Daphnia magna APZ42_018311, Muscle-specific-like protein

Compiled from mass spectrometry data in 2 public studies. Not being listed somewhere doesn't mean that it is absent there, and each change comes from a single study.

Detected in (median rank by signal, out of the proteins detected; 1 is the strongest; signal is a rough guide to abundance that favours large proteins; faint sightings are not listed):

whole body | rank 1900 of 4400 (1 study)
whole organism | rank 1500 of 2300 (1 study)
gut | rank 3100 of 5000 (1 study)